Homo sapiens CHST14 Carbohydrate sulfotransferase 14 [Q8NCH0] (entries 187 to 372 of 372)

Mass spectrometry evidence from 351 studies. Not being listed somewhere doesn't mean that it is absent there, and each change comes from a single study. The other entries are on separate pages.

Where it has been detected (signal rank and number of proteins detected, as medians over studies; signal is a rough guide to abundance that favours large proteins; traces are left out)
SK-N-BE(2) cells; #4700 of 7600 (1 study)
K562 cells; #4900 of 7900 (6 studies, 1500 to 5900)
U2OS cells; #4800 of 7600 (5 studies, 2400 to 5300)
HaCaT cells; #5200 of 9000 (2 studies, 5000 to 5400)
mesenchymal stem cells; #4800 of 7500 (1 study)
MCF10A cells; #4600 of 6800 (2 studies, 4300 to 4900)
mobilized peripheral blood CD34+ cells; #5100 of 8300 (1 study)
BJ-5ta cells; #4500 of 6400 (1 study)
HMC3 cells; #5000 of 8100 (2 studies, 4400 to 5700)
cerebral organoids; #4900 of 7700 (2 studies, 4700 to 5100)
SUM159PT cells; #4500 of 6400 (1 study)
embryoid bodies; #4800 of 7200 (1 study)
SNU-423 cells; #4600 of 6600 (1 study)
pancreatic tumor; #5100 of 8200 (2 studies, 4200 to 6000)
SW480 cells; #4700 of 6900 (5 studies, 2200 to 5800)
PC-3 cells; #4700 of 6900 (5 studies, 1600 to 5900)
DLD-1 cells; #5500 of 9300 (2 studies, 5400 to 5600)
KCNR cells; #5300 of 8700 (1 study)
mesangial cells; #4700 of 6800 (1 study)
A549 cells; #5200 of 8000 (8 studies, middle half 4000 to 5700)
VCaP cells; #4900 of 7100 (1 study)
HEK293 Flp-In cells; #5400 of 8400 (1 study)
Mast97 cells; #5600 of 8700 (1 study)
iPSC-derived retinal pigment epithelium; #5200 of 7600 (1 study)
Huh7 cells; #5700 of 8700 (4 studies, 3900 to 6900)
LS180 cells; #6300 of 11000 (1 study)
SEM cells; #5500 of 8100 (1 study)
NALM-6 cells; #5500 of 8100 (1 study)
HT-29 cells; #5900 of 9100 (3 studies, 3600 to 6200)
SNU-C5 cells (Homo sapiens with Escherichia coli); #6000 of 9100 (1 study)
colorectal tumor; #6500 of 10000 (1 study)

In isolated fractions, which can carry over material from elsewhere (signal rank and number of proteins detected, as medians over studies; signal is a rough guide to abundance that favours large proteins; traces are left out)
lung, extracellular matrix; #46 of 320 (1 study)
HEK293T cells, culture medium; #160 of 1600 (1 study)
PANC-1 cells, culture medium; #150 of 1200 (1 study)
MIA PaCa-2 cells, culture medium; #180 of 1100 (1 study)
Kelly cells, culture medium; #140 of 690 (1 study)
NB-19 cells, culture medium; #180 of 750 (1 study)
brain microvascular endothelial cells, extracellular vesicles; #380 of 2900 (1 study)
LNCaP cells, extracellular vesicles; #530 of 3800 (1 study)
cerebrospinal fluid, bead-enriched fraction; #370 of 1300 (1 study)
adipose-derived mesenchymal stromal cells, culture medium; #670 of 3700 (2 studies, 180 to 1200)
MDA-MB-231 cells, culture medium; #630 of 3000 (1 study)
RKO cells, culture medium; #630 of 2200 (1 study)
A549 cells, early endosomes (Homo sapiens with Influenza A virus); #1200 of 7400 (1 study)
PC-3 cells, extracellular vesicles; #820 of 3600 (1 study)
iPSC-derived astrocytes, culture medium; #820 of 3100 (1 study)
IMR-90 cells, insoluble fraction; #1300 of 7300 (1 study)
NLF cells, plasma membrane; #990 of 4300 (1 study)
neuroblastoma xenograft, plasma membrane; #1100 of 4500 (1 study)
metastatic melanoma tissue, extracellular vesicles; #1200 of 6000 (1 study)
rhabdomyosarcoma cells, membranes; #1200 of 4500 (1 study)
NBL-S cells, plasma membrane; #1200 of 4800 (1 study)
IMR-90 cells, soluble fraction; #2100 of 7100 (1 study)
glioblastoma cells, mitochondria-associated membranes; #2200 of 7500 (1 study)

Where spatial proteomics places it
Golgi apparatus; U2OS cells, MRC-5 cells, fibroblasts, CFBE41o- cells
Golgi apparatus, including endosome and lysosome; HCC827 cells, MCF7 cells, NCI-H322 cells, U251 cells

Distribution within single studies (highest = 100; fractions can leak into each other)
central nervous system cancer cell lines 100, thyroid cancer cells 74, bone cancer cell lines 58, soft tissue cancer cell lines 57, down to haematopoietic and lymphoid cancer cell lines 26
BT-20 cells 100, MDA-MB-157 cells 88, T47D cells 87, CAL-51 cells 66, down to HCC1419 cells 38
hepatic stellate cells 100, liver sinusoidal endothelial cells 56, Kupffer cells 9, hepatocytes 8
CCRF-CEM cells 100, SEM cells 77, MHH-CALL-2 cells 75, Kasumi-10 cells 68, down to P12-ICHIKAWA cells 26
SU.86.86 cells 100, COR-L24 cells 77, KYSE-270 cells 65, TT cells 45
SK-N-AS cells 100, CAL-33 cells 65, HEK293T cells 43, Jurkat cells 34
RPE1 cells 100, U2OS cells 36, HCT116 cells 33, HEK293T cells 32
PH5CH hepatocytes 100, HLF cells 58, SNU-182 cells 58, SNU-387 cells 53, down to HuH-1 cells 13
LPS141 cells 100, NCI-H2030 cells 71, A431 cells 50, SK-MEL-147 cells 42, down to K562 cells 7
PH5CH cells 100, PH5CH-LTm cells 91, PH5CM-LTb1 cells 91, HLF cells 58, down to HuH-1 cells 13
GIN31 cells membranes 100, GIN8 cells membranes 83, astrocytes membranes 57, GIN28 cells membranes 32
NOMO-1 cells 100, K562 cells 44, MOLM-16 cells 34
fractions of HEK293T cells: REEP5-positive ER membrane vesicles 100, microsomes 18, whole 5
fractions of HEK293T cells: SEC61b-positive ER membrane vesicles 100, microsomes 29, whole 18
fractions of MDA-MB-231 cells: motile vesicles 100, large extracellular vesicles 61, small extracellular vesicles 47, blebbisomes 37

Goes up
thalidomide-degrader-resistant vs parental — human A1847 ovarian cancer cells — 3.1-fold (n=4)
osteogenic induction for 14 days vs growth medium (day 0), mock control cells — human ASC/TERT1 adipose-derived mesenchymal stem cells carrying an empty vector — 1.6-fold (n=3)
triple-negative breast tumor vs matched adjacent non-tumor tissue — surgically resected breast tissue from patients with triple-negative breast cancer — 1.8-fold (n=9)
STBD1 siRNA knockdown vs control siRNA — human clear cell renal cell carcinoma (ccRCC) cell line cells — 2.9-fold (n=3)
colon tumour vs non-tumour mucosa — extracellular vesicles isolated from the interstitium of human colon tissue — 3.8-fold (n=10)
neoplastic parenchyma vs histologically healthy acinar parenchyma — microdissected parenchymal regions of pancreas from pancreatic ductal adenocarcinoma patients — 1.9-fold (n=9)
indisulam (24 h) vs DMSO — human HCT116 cells — 1.7-fold (n=6)
CD44 siRNA knockdown vs control — human Hs578T breast cancer cells — 1.7-fold (n=3)
day 2 vs day 0 of neuronal differentiation — H9 human embryonic stem cells differentiating into induced neurons by NGN2 induction — 1.5-fold (n=2)
FAM134A/B/C, TEX264 and CCPG1 quintuple knockout vs wild type — day-12 induced neurons derived from human H9 embryonic stem cells — 1.3-fold (n=3)
day 60 vs day 5 of maturation, wild type — human iPSC-derived cardiomyocytes — 8-fold (n=3)
day 60 vs day 5 of maturation, cTnC D65A mutant — human iPSC-derived cardiomyocytes — 6.7-fold (n=3)
iPSC-derived endothelial cells (day 21) vs undifferentiated iPSCs — human iPSC-derived endothelial cells vs human induced pluripotent stem cells — 2.2-fold (n=3)
day 7 of differentiation vs day 0 iPSCs — human Ff-I01 iPSCs differentiated into hepatocyte-like cells in 2D culture — 2-fold (n=3)
day 9 of differentiation vs day 0 iPSCs — human Ff-I01 iPSCs differentiated into hepatocyte-like cells in 2D culture — 1.8-fold (n=3)
day 11 of differentiation vs day 0 iPSCs — human Ff-I01 iPSCs differentiated into hepatocyte-like cells in 2D culture — 1.7-fold (n=3)
day 13 of differentiation vs day 0 iPSCs — human Ff-I01 iPSCs differentiated into hepatocyte-like cells in 2D culture — 1.8-fold (n=3)
day 17 of differentiation vs day 0 iPSCs — human Ff-I01 iPSCs differentiated into hepatocyte-like cells in 2D culture — 1.7-fold (n=2)
tamoxifen-resistant (TAMR) cells with 4-hydroxytamoxifen vs parental cells in normal medium — human MCF7 breast cancer cells — 1.8-fold (n=3)
radioresistant vs parental (radiosensitive) — human MDA-MB-231 triple-negative breast cancer cells — 2.4-fold (n=3)
MMP15 siRNA vs control siRNA — conditioned medium of human MIA PaCa-2 cells — 2-fold (n=3)
EZH2 inhibitor vs DMSO — human OCI-Ly8 diffuse large B cell lymphoma cells — 1.9-fold (n=4)
DOT1L inhibitor plus EZH2 inhibitor vs DMSO — human OCI-Ly8 diffuse large B cell lymphoma cells — 2.1-fold (n=4)
day 8 vs day 0 of neuronal induction, 3D culture — human ReNcell neural stem cells differentiated into neurons — 1.5-fold (n=2)
day 18 vs day 0 of neuronal induction, 3D culture — human ReNcell neural stem cells differentiated into neurons — 2-fold (n=2)
miR-143 mimic vs scrambled control miRNA — primary human retinal endothelial cells — 2.8-fold (n=4)
retinoic acid in 10% FBS for 6 days vs undifferentiated — human SH-SY5Y neuroblastoma cells — 3-fold (n=3)
retinoic acid then retinoic acid plus TPA in 10% FBS for 6 days vs undifferentiated — human SH-SY5Y neuroblastoma cells — 1.7-fold (n=3)
retinoic acid in 3% FBS for 6 days vs undifferentiated — human SH-SY5Y neuroblastoma cells — 2.9-fold (n=3)
retinoic acid then retinoic acid plus TPA in 3% FBS for 6 days vs undifferentiated — human SH-SY5Y neuroblastoma cells — 1.6-fold (n=3)
EZH2 inhibitor vs DMSO — human SU-DHL-6 diffuse large B cell lymphoma cells — 1.5-fold (n=4)
DOT1L inhibitor plus EZH2 inhibitor vs DMSO — human SU-DHL-6 diffuse large B cell lymphoma cells — 1.7-fold (n=4)
2% DMSO vs N2B27 medium without DMSO — human naive pluripotent stem cells differentiated in 2D culture toward trophectoderm — 1.5-fold

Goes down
CR-1-31-B (10 nM, 36 h) vs DMSO — human A375 melanoma cells — 1.8-fold (n=4)
term vs second trimester gestation — extracellular vesicles isolated from human amniotic fluid — 2.8-fold (n=6)
LPS (24 h) vs untreated — differentiated polarized monolayers of human ARPE-19 cells — 1.4-fold (n=3)
50 µM morphine (24 h) vs untreated — extracellular vesicles released by primary human brain microvascular endothelial cells grown in culture — 1.8-fold (n=3)
SARS-CoV-2 infection (24 h) vs mock — human Calu-3 cells — 1.3-fold (n=3)
covalent PIN1 inhibitor CL41 vs DMSO — cultured human cells — 1.3-fold (n=2)
14 days of differentiation (PBS) vs undifferentiated — human neural stem cells differentiated in culture for 14 days vs human neural stem cells in culture — 2.3-fold (n=3)
5 µM FRB44 vs untreated — patient-derived GNS166 glioma stem cells cultured as adherent neural stem cell cultures — 1.5-fold (n=4)
5 µM FRB56 vs untreated — patient-derived GNS166 glioma stem cells cultured as adherent neural stem cell cultures — 1.5-fold (n=4)
TM9SF2 knockdown vs non-targeting shRNA control — human H460 lung cancer cells — 1.7-fold (n=3)
auxin-induced UPF1 depletion (24 h) vs DMSO — human HCT116 cells with auxin-inducible degron-tagged UPF1 — 1.7-fold (n=4)
BI03058451 (1 µM, 24 h) vs DMSO — human HEK293 cells — 1.4-fold (n=3)
cycloheximide (100 µg/ml, 24 h) vs DMSO — human HEK293 cells — 1.5-fold (n=3)
CC-885 (1 µM, 24 h) vs DMSO — human HEK293 cells — 1.4-fold (n=3)
hypoxia (1% O2, 1 week) vs normoxia (21% O2) — human HEK293 wild-type cells — 2.3-fold (n=3)
TSPAN2 overexpression vs CD63 overexpression — extracellular vesicles from human HEK-293T cells — quantified only in CD63 (n=3)
DMAC1 knockout vs wild type — human HEK293T cells — quantified only in wild type (n=3)
LYSET knockout vs wild type — lysosomes purified from human HEK293T cells — 15-fold (n=3)
simvastatin (25 µM, 48 h) vs vehicle control — human HepG2 cells — quantified only in control (n=3, technical repeats)
HCMV infection (48 h) vs mock, in ZAP knockout cells — human HFF-1 foreskin fibroblasts — 1.7-fold (n=4)
HCMV infection (72 h) vs mock, in ZAP knockout cells — human HFF-1 foreskin fibroblasts — 1.6-fold (n=4)
Inflachromene (5 days) vs untreated — proliferative early-passage human IMR90 lung fibroblasts — 2.3-fold (n=3)
induced hepatocytes vs iPSCs, both control — induced hepatocytes differentiated from human iPSCs in culture vs human induced pluripotent stem cells — 1.7-fold (n=5)
day 8 vs day 0 of neuronal differentiation — H9 human embryonic stem cells differentiating into induced neurons by NGN2 induction — 1.3-fold (n=2)
day 10 vs day 0 of neuronal differentiation — H9 human embryonic stem cells differentiating into induced neurons by NGN2 induction — 1.4-fold (n=2)
day 12 vs day 0 of neuronal differentiation — H9 human embryonic stem cells differentiating into induced neurons by NGN2 induction — 1.6-fold (n=2)
day 7 of neuronal induction vs undifferentiated iPSCs — human iPSC-derived cells carrying doxycycline-inducible NGN2, cultured feeder-free — 5.3-fold (n=3)
day 14 of neuronal induction vs undifferentiated iPSCs — human iPSC-derived cells carrying doxycycline-inducible NGN2, cultured feeder-free — 3.2-fold (n=3)
iPSC 201B7 vs parental dermal fibroblasts — human induced pluripotent stem cells 201B7 vs human dermal fibroblasts HDF1388 in culture — 1.8-fold (n=3)
aneurysm tissue without thrombus vs control aorta — infrarenal abdominal aorta tissue from human adults — 10-fold (n=5)
day 14 of neuronal differentiation vs undifferentiated iPSCs — human KOLF2.1J iPSCs differentiated into neurons in culture — 2-fold (n=5)
differentiation day 1 (24 h) vs proliferating myoblasts (day -1) — immortalized human KM155C25 skeletal muscle satellite cells — 1.6-fold (n=3)
differentiation day 2 (48 h) vs proliferating myoblasts (day -1) — immortalized human KM155C25 skeletal muscle satellite cells — 1.4-fold (n=3)
differentiation day 3 (72 h) vs proliferating myoblasts (day -1) — immortalized human KM155C25 skeletal muscle satellite cells — 1.5-fold (n=3)
differentiation day 4 (96 h) vs proliferating myoblasts (day -1) — immortalized human KM155C25 skeletal muscle satellite cells — 1.6-fold (n=3)
hepatocellular carcinoma vs intrahepatic cholangiocarcinoma on normal liver — fresh-frozen tumour tissue from patients with liver or bile duct cancers — 2.2-fold (n=6)
10 nM R1881 vs ethanol vehicle — human LNCaP cells grown in charcoal-stripped serum medium — 1.7-fold (n=3)
STARD7 shRNA knockdown vs control shRNA — human MCF7 breast cancer cells — 2.1-fold (n=3)
palbociclib (7 days) vs DMSO, in serum-containing medium — human MDA-MB-231 breast cancer cells — 1.4-fold (n=2)
palbociclib (7 days) vs DMSO, serum-free medium for the last 24 h — human MDA-MB-231 breast cancer cells — 1.4-fold (n=3)
palbociclib (7 days) vs DMSO — serum-free culture medium of human MDA-MB-231 breast cancer cells — 1.7-fold (n=3)
100 nM crenolanib vs DMSO control — extracellular vesicles secreted by human MOLM-14 acute myeloid leukemia cells — 2.1-fold (n=3)
10 nM crenolanib plus 50 nM HPI-1 vs DMSO control — extracellular vesicles secreted by human MOLM-14 acute myeloid leukemia cells — 1.7-fold (n=3)
5 uM brequinar (7 days) vs DMSO — human PaTu-8902 pancreatic cancer cells — 1.6-fold (n=3)
day 8 vs day 0 of neuronal induction, 2D culture — human ReNcell neural stem cells differentiated into neurons — 1.4-fold (n=2)
day 18 vs day 0 of neuronal induction, 2D culture — human ReNcell neural stem cells differentiated into neurons — 1.5-fold (n=2)
12 h after enzymatic dissociation vs undissociated monolayer — human induced pluripotent stem cell-derived retinal pigment epithelium monolayers — 1.6-fold (n=3)
10 µM TBBPA vs DMSO (8 days) — in vitro differentiated human SGBS adipocytes — 2.1-fold (n=4)
differentiation for 10 days vs undifferentiated, wild type — human SH-SY5Y neuroblastoma cells — 2.2-fold (n=3)
500 nM decitabine vs untreated — human SKOV3-IP1 ovarian cancer cells — 1.5-fold (n=3)
hypoxia vs normoxia, both at pH 6.4 — human SW1222 colorectal cancer cells — 2.3-fold (n=3)
SW620 vs SW480 cells — human SW620 colorectal adenocarcinoma cells vs human SW480 colorectal adenocarcinoma cells — 1.3-fold (n=3)
laminar shear stress vs static — human umbilical vein endothelial cells (HUVEC) cultured under flow or static conditions — 1.5-fold (n=4)
laminar vs oscillatory shear stress — human umbilical vein endothelial cells (HUVEC) cultured under flow or static conditions — 1.5-fold (n=4)
TBXT-inhibiting DARPin D4 vs control DARPin E3_5, both with IGFBP3 knockout — human UM-Chor1 chordoma cells expressing Cas9 — 1.5-fold (n=3)

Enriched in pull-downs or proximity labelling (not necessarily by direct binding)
HA-calnexin pull-down vs HA tag alone, mock-infected — anti-HA pull-downs from human A549 cells constitutively expressing HA-tagged proteins — quantified only in CNX mock (n=4)
biotin labeling vs no biotin, both after bafilomycin A1 pretreatment — streptavidin pull-downs from human cells expressing miniTurbo-OPTN-GFP — 4.1-fold (n=4)
TMEM192-3xHA vs TMEM192-2xFLAG IP, in parental cells — lysosome immunoprecipitations from human 293T cells expressing tagged TMEM192 — quantified only in PAR HA LysoIP (n=4)
TMEM192-3xHA vs TMEM192-2xFLAG IP, in TECPR2 mutant cells — lysosome immunoprecipitations from human 293T cells expressing tagged TMEM192 — quantified only in MUT HA LysoIP (n=4)
biotinylated glycoproteins vs non-biotinylated background, parental cells — culture medium of human 293T cells — quantified only in PAR secretome (n=4)
biotinylated glycoproteins vs non-biotinylated background, TECPR2 mutant cells — culture medium of human 293T cells — 3.6-fold (n=4)
GPER1-APEX2 proximity labelling vs APEX2-NES control — streptavidin pull-downs of biotinylated proteins from human HEK293T cells transiently expressing APEX2 fusion proteins — quantified only in GPER1-APEX2 (n=3)
GPER1-APEX2 with estradiol vs APEX2-NES control — streptavidin pull-downs of biotinylated proteins from human HEK293T cells transiently expressing APEX2 fusion proteins — quantified only in GPER1-APEX2 + E2 (n=3)
Ac4GalNAz-labelled pull-down vs vehicle (DMSO) pull-down — streptavidin pull-downs of newly synthesized extracellular matrix proteins from human NCI-H358 lung carcinoma cell tumoroids — quantified only in tumoroid Ac4GalNAz (n=4)
probe 2 vs Navtemadlin alone without probe — streptavidin-enriched proteins from human SJSA-1 cells photo-crosslinked with clickable probes — quantified only in Probe 2 (n=4)
OB-b3 probe (1 µM) vs null probe (20 µM) — biotin-azide Neutravidin pull-downs of photo-crosslinked probe-labelled proteins from human SJSA-1 cells — quantified only in OB-b3 probe (n=4)
OP-1 probe (10 µM) vs null probe (20 µM) — biotin-azide Neutravidin pull-downs of photo-crosslinked probe-labelled proteins from human SJSA-1 cells — quantified only in OP-1 probe (n=4)
PP-2 probe (5 µM) vs null probe (20 µM) — biotin-azide Neutravidin pull-downs of photo-crosslinked probe-labelled proteins from human SJSA-1 cells — quantified only in PP-2 probe (n=4)
probe PP-2 vs parent compound without probe — biotin-neutravidin enrichments of photo-crosslinked, clicked proteins from human SJSA-1 osteosarcoma cells — quantified only in probe (n=4)

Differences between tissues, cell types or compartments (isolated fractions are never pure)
late vs early endosomes, infected without amphotericin B — Homo sapiens A549 cells — 3.5-fold lower (n=3)
P1 subpopulation vs unfractionated bulk sEVs — Homo sapiens cardiac progenitor cells extracellular vesicles — 3.5-fold lower (n=4)
P2 subpopulation vs unfractionated bulk sEVs — Homo sapiens cardiac progenitor cells extracellular vesicles — 1.7-fold lower (n=4)
nuclear vs cytoplasmic fraction, mock-infected — Homo sapiens foreskin fibroblasts — 4.9-fold higher (n=3)
immortalized HCMEC/D3 cells vs primary HBMVEC — Homo sapiens — 2.7-fold lower (n=3)
hepatic stellate cells vs hepatocytes — Homo sapiens — 13-fold higher (n=3)
HepG2 cells vs PH5CH hepatocytes — Homo sapiens — 2.5-fold lower (n=3)
HLE cells vs PH5CH hepatocytes — Homo sapiens — 2.2-fold lower (n=3)
HT-29 cells vs iPSCs — Homo sapiens — 3.2-fold lower (n=3)
liver sinusoidal endothelial cells vs hepatocytes — Homo sapiens — 7.1-fold higher (n=3)
MoVes vs small EVs — extracellular vesicles from human MDA-MB-231 breast cancer cells — 2-fold higher (n=3)
RKO cells vs iPSCs — Homo sapiens — 1.5-fold lower (n=3)

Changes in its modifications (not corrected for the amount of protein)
T7 phosphorylation (Q8NCH0): DYRK1B-SFB overexpression (doxycycline, 36 h) vs DYRK1B control line — human RPE1 epithelial cells — 1.7-fold higher (n=2)